**Proteins in a crude cyst wall preparation from Acanthamoeba castellanii cysts (rows 1–220 of 441)**

Acanthamoeba castellanii is a free-living amoeba that causes keratitis, often in contact lens wearers. When starved it forms cysts with a two-layered wall, an outer ectocyst and an inner endocyst joined by pores called ostioles, which makes them resistant to disinfectants and drugs. Mature cysts formed on non-nutrient agar were broken with glass beads, and the wall material was collected without the Percoll gradient and membrane filtration normally used to remove cell debris. The proteins were then digested with trypsin and identified by mass spectrometry.

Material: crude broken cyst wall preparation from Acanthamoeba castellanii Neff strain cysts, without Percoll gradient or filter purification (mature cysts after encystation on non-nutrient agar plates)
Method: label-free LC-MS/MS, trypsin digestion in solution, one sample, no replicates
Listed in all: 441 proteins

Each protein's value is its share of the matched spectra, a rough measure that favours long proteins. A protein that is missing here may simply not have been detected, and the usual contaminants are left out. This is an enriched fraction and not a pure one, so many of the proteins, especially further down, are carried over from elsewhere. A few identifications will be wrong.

Symbol	Protein name	Amount (%)
ACA1_036280	Actin-1, putative	5.1
ACA1_209250	Hsp20/alpha crystallin superfamily protein	3.1
ACA1_220140	Eukaryotic translation elongation factor 2, putative	1.8
ACA1_127630	WH2 motif domain containing protein	1.6
ACA1_113500	HAM1-like N-terminal domain-containing protein	1.6
ACA1_142840	Uncharacterized protein	1.2
ACA1_077280	CBS domain containing protein	1.1
ACA1_387860	High molecular weight heat shock protein	1
ACA1_315630	Oxidoreductase, zincbinding dehydrogenase superfamily protein	1
ACA1_164810	Choice-of-anchor A domain-containing protein	1
ACA1_382260	CBS domain containing protein	0.99
ACA1_097000	40S ribosomal protein S4	0.91
ACA1_390590	Hsp20/alpha crystallin superfamily protein	0.81
ACA1_074730	Uncharacterized protein	0.79
ACA1_075240	Cyst specific protein CSP 21, putative	0.79
ACA1_167070	Clathrin heavy chain	0.75
ACA1_367940	ATP synthase subunit beta	0.74
ACA1_369850	ATPase with chaperone activity, putative	0.74
ACA1_296050	Uncharacterized protein	0.74
ACA1_246090	CBS domain containing protein	0.63
ACA1_288360	Ribosomal protein L4/L1 family	0.63
ACA1_059460	60S ribosomal protein L13	0.63
ACA1_220040	Small ribosomal subunit protein eS1	0.63
ACA1_068450	Twinarginine translocation pathway protein, putative	0.61
ACA1_054340	RNA helicase	0.61
ACA1_145900	Uncharacterized protein	0.59
ACA1_183300	Phosphoribosyltransferase domain-containing protein	0.57
ACA1_272250	Hemerythrin hhe cation binding subfamily protein	0.56
ACA1_271380	Ribosomal protein L10, putative	0.56
ACA1_289850	DUF2267 domain-containing protein	0.54
ACA1_288920	40S ribosomal protein S8	0.52
ACA1_138040	Elongation factor 1alpha, somatic form, putative	0.52
ACA1_157970	HAM1-like N-terminal domain-containing protein	0.5
ACA1_341090	26S protease regulatory subunit 6a, putative	0.5
ACA1_265870	Histone H4	0.5
ACA1_105930	Eukaryotic porin protein	0.48
ACA1_061530	Ribosomal protein L10, putative	0.47
ACA1_396540	Actinrelated protein 3, putative	0.47
ACA1_369520	Large ribosomal subunit protein eL6	0.47
ACA1_399900	Universal stress domain containing protein	0.45
ACA1_355970	Uncharacterized protein	0.45
ACA1_184160	26S protease regulatory subunit 6B family protein	0.43
ACA1_152960	malate dehydrogenase	0.43
ACA1_311650	Uncharacterized protein	0.43
ACA1_365780	Ribosomal protein S4, putative	0.43
ACA1_128510	Chaperonin GroL, putative	0.43
ACA1_334790	Ribosomal protein L32, putative	0.41
ACA1_267880	Ribosomal protein L22, putative	0.41
ACA1_292890	Ribosomal protein S17, putative	0.41
ACA1_292810	Uncharacterized protein	0.41
ACA1_291590	Kazaltype serine protease inhibitor domain containing protein	0.39
ACA1_036040	40S ribosomal protein S7	0.39
ACA1_149890	Small ribosomal subunit protein uS7	0.38
ACA1_265570	60S ribosomal protein L2	0.38
ACA1_181970	Ribosomal protein S17, putative	0.38
ACA1_326820	Eukaryotic ribosomal protein L18, putative	0.38
ACA1_315060	26S proteasome AAAATPase subunit RPT4a, putative	0.38
ACA1_151230	40S ribosomal protein S12	0.36
ACA1_234030	Fascin subfamily protein	0.36
ACA1_264110	Ribosomal protein L3, putative	0.36
ACA1_209260	Hsp20/alpha crystallin superfamily protein	0.36
ACA1_048210	Small ribosomal subunit protein uS5	0.36
ACA1_271300	60S ribosomal protein L7a	0.36
ACA1_349660	RNA helicase	0.36
ACA1_278110	CatecholO-methyltransferase domain containing protein 1, putative	0.36
ACA1_215750	CBS domain containing protein	0.34
ACA1_268880	Ribosomal protein S9, putative	0.34
ACA1_268910	Elongation factor 1-gamma family protein	0.34
ACA1_038130	Ribosomal protein L35Ae, putative	0.34
ACA1_141950	Cullinassociated and neddylation-dissociated 1, putative	0.34
ACA1_146430	Catalase	0.34
ACA1_074650	Actin-related protein 2	0.34
ACA1_323370	Hsp20/alpha crystallin superfamily protein	0.34
ACA1_260020	Coronin	0.34
ACA1_223330	Peptidase S8 and S53 subtilisin kexin sedolisin, putative	0.34
ACA1_088950	CBS domain containing protein	0.34
ACA1_034550	Ribosomal protein S10p/S20e, putative	0.34
ACA1_066000	Arp2/3 complex 34 kDa subunit	0.32
ACA1_203760	60S ribosomal protein L23, putative	0.32
ACA1_394280	Uncharacterized protein	0.32
ACA1_164710	Ribosomal protein L23, putative	0.32
ACA1_198710	14-3-3 domain-containing protein	0.32
ACA1_315760	Ribosomal protein L13, putative	0.32
ACA1_182020	Uncharacterized protein	0.32
ACA1_077030	C2 domain containing protein	0.32
ACA1_155760	Phosphoribosyltransferase	0.3
ACA1_365720	26S proteasome AAAATPase subunit RPT2a, putative	0.3
ACA1_128450	ADP/ATP translocase	0.29
ACA1_034540	Ribosomal protein S13p/S18e, putative	0.29
ACA1_265860	Histone H2B	0.29
ACA1_163980	Uncharacterized protein	0.29
ACA1_105760	Proteasome/cyclosome repeat containing protein	0.29
ACA1_155550	Serine proteinase	0.29
ACA1_147740	CBS domain containing protein	0.29
ACA1_378220	Ribosomal L18p/L5e family	0.29
ACA1_080680	Tubulin beta chain	0.29
ACA1_128490	Proteasome 26S subunit, nonATPase, 1, putative	0.27
ACA1_065720	Ribosomal protein S8, putative	0.27
ACA1_235920	RNA recognition motif domain containing protein	0.27
ACA1_234780	Uncharacterized protein	0.27
ACA1_374130	Uncharacterized protein	0.27
ACA1_208450	NAD-dependent epimerase/dehydratase domain-containing protein	0.27
ACA1_095080	Fimbrin	0.27
ACA1_042250	phosphoglucomutase (alpha-D-glucose-1,6-bisphosphate-dependent)	0.27
ACA1_115880	NADbinding domain 4 domain containing protein	0.27
ACA1_170220	Pyridoxamine 5'phosphate oxidase family superfamily protein	0.25
ACA1_289930	Inner membrane component domain-containing protein	0.25
ACA1_398080	Stretchresponsive fibronectin protein type 3, putative	0.25
ACA1_291360	Small ribosomal subunit protein uS11	0.25
ACA1_071440	Nascent polypeptide-associated complex subunit beta	0.25
R4L876	5-methyltetrahydropteroyltriglutamate--homocysteine S-methyltransferase	0.25
ACA1_245950	CBS domain containing protein	0.25
ACA1_174430	Ribosomal protein S15, putative	0.25
ACA1_132360	glutamate--tRNA ligase	0.25
ACA1_025690	rRNA 2'-O-methyltransferase fibrillarin	0.25
ACA1_051850	Translation elongation factor Tu, putative	0.23
ACA1_058740	ATP-citrate synthase	0.23
ACA1_296340	Actophorin, putative	0.23
ACA1_067910	Ribosomal protein S19, putative	0.23
ACA1_259510	thioredoxin-dependent peroxiredoxin	0.23
ACA1_094930	Ribosomal protein L6, putative	0.23
ACA1_385620	Uncharacterized protein	0.23
ACA1_036900	UTP--glucose-1-phosphate uridylyltransferase	0.23
ACA1_058790	Rab GDP dissociation inhibitor	0.22
ACA1_296920	Adenylyl cyclase-associated protein	0.22
ACA1_062070	CsbD family protein	0.22
ACA1_191170	Ribosomal protein L21e, putative	0.22
ACA1_087670	Peptidase M16 family protein	0.22
ACA1_128200	CBS domain containing protein	0.22
ACA1_069330	40S ribosomal protein S24	0.22
ACA1_364730	Histone H2A	0.22
ACA1_119230	Vacuolar protein 8	0.22
ACA1_290240	4-hydroxyphenylpyruvate dioxygenase	0.22
ACA1_325450	CBS domain containing protein	0.22
ACA1_174580	Uncharacterized protein	0.22
ACA1_224340	Importin beta subunit	0.2
ACA1_083920	Uncharacterized protein	0.2
ACA1_369190	Proteasome (Prosome, macropain) 26S subunit, non ATPase, 32, putative	0.2
ACA1_158000	GAR domain-containing protein	0.2
ACA1_180800	Nucleolar protein 56	0.2
ACA1_119160	Ribosomal protein L31e, putative	0.2
ACA1_088670	60S ribosomal protein L36	0.2
ACA1_290270	T-complex protein 1 subunit delta	0.2
ACA1_116880	General stress protein 26	0.2
ACA1_184730	SAP domain-containing protein	0.2
ACA1_292900	T-complex protein 1 subunit epsilon	0.2
ACA1_052800	O-methyltransferase family 3 protein	0.2
ACA1_162000	Phosphoribosyltransferase	0.2
ACA1_058770	Ribosomal protein L15	0.18
ACA1_376690	60S ribosomal protein L27a, putative	0.18
ACA1_053890	Aconitate hydratase, mitochondrial	0.18
ACA1_265330	F-actin-capping protein subunit alpha	0.18
ACA1_234620	Polyadenylate-binding protein	0.18
ACA1_061660	Ribosomal L5P family Cterminus, putative	0.18
ACA1_132860	DJ1/PfpI superfamily protein	0.18
ACA1_125280	LIM domain containing protein	0.18
ACA1_136150	26S proteasome nonATPase regulatory subunit 7, putative	0.18
ACA1_362580	Cofilin/tropomyosin-type actin-binding protein	0.18
ACA1_094680	Ribosomal protein L11, domain containing protein	0.18
ACA1_207500	Uncharacterized protein	0.18
ACA1_069370	40S ribosomal protein S25	0.18
ACA1_140060	ATPase family associated with various cellular activities (AAA) domain containing protein	0.16
ACA1_201400	CBS domain containing protein	0.16
ACA1_232480	Ribosomal protein S23 (S12), putative	0.16
ACA1_183620	Citrate synthase	0.16
ACA1_244800	Universal stress domain containing protein	0.16
ACA1_356760	Hsp20/alpha crystallin superfamily protein	0.16
ACA1_296890	Dynamin domain containing protein	0.16
ACA1_023820	Nuclease domain containing protein	0.16
ACA1_097280	Pyruvate decarboxylase	0.16
ACA1_376740	Tubulin beta chain	0.16
ACA1_064700	T-complex protein 1 subunit gamma	0.16
ACA1_053240	Phosphoglycerate kinase	0.16
ACA1_067770	CBS domain containing protein	0.16
ACA1_333210	F-actin-capping protein subunit beta	0.16
ACA1_232430	CBS domain containing protein	0.16
ACA1_315640	aldehyde dehydrogenase (NAD(+))	0.16
ACA1_352500	Uncharacterized protein	0.16
ACA1_261410	E1 ubiquitin-activating enzyme	0.16
ACA1_066080	Zinc finger protein	0.16
ACA1_280650	Aldehyde dehydrogenase, mitochondrial, putative	0.16
ACA1_296910	mitochondrial processing peptidase	0.16
ACA1_222700	Peptidase S8 and S53 subtilisin kexin sedolisin, putative	0.14
ACA1_224400	TolAlike protein	0.14
ACA1_320820	SRPBCC family protein	0.14
ACA1_090030	CCT-theta	0.14
ACA1_171100	H(+)-transporting two-sector ATPase	0.14
ACA1_291480	Proteasome (Prosome, macropain) 26S subunit, nonATPase, 6, putative	0.14
ACA1_361020	Large ribosomal subunit protein eL22	0.14
ACA1_069000	Cupin 2 domain containing protein	0.14
ACA1_296830	Ubiquitin carboxyl-terminal hydrolase	0.14
ACA1_231010	phosphoenolpyruvate carboxykinase (ATP)	0.14
ACA1_341560	CBS domain containing protein	0.14
ACA1_114580	Hyaluronan / mrna binding family protein	0.14
ACA1_109720	Calponin domain containing protein	0.14
ACA1_218600	Eukaryotic translation initiation factor 3 subunit A	0.14
ACA1_184040	Ribosomal protein s27a, putative	0.14
ACA1_385380	protein-synthesizing GTPase	0.14
ACA1_236480	Ribosomal L28e protein family	0.14
ACA1_187720	Tetrahydrofolate dehydrogenase/cyclohydrolase, NAD(P)binding domain containing protein	0.14
ACA1_224300	EF1 guanine nucleotide exchange domain containing protein	0.14
ACA1_059740	T-complex protein 1 subunit eta	0.13
ACA1_237870	Methyltransferase	0.13
ACA1_275720	phosphopyruvate hydratase	0.13
ACA1_238620	Uncharacterized protein	0.13
ACA1_267270	Ribosomal protein L14, putative	0.13
ACA1_325510	Actin bundling protein	0.13
ACA1_174910	Ribosomal protein L19	0.13
ACA1_285580	Peroxidase ppod1, putative	0.13
ACA1_110090	RNA helicase	0.13
ACA1_400380	3-deoxy-7-phosphoheptulonate synthase	0.13
ACA1_291550	Prohibitin	0.13
ACA1_273500	CBS domain containing protein	0.13
ACA1_194930	Nucleolar protein 58	0.13
ACA1_076190	Uncharacterized protein	0.13
ACA1_235540	Thioredoxin domain containing protein	0.13
ACA1_205910	Heat shock protein 90 alpha, putative	0.13
ACA1_174480	Universal stress domain containing protein	0.13
ACA1_173660	Aspartic proteinase	0.13
ACA1_066760	Actin1	0.13

Because the wall material was not cleaned up, the most abundant proteins are intracellular: actin, small heat shock proteins of the Hsp20/alpha-crystallin family, elongation factors and many ribosomal proteins. The wall lectins are still visible among them, including the single-domain Jonah lectin ACA1_164810 (choice-of-anchor A domain) and the 8-Cys Leo lectin ACA1_074730, along with the secreted laccase ACA1_068450 (annotated as a twin-arginine translocation protein). The cyst-specific protein CSP21 is also detected, but it is predicted to be cytosolic and is likely an intracellular contaminant rather than a wall component. Values are each protein's share of the spectra in the sample, not absolute amounts.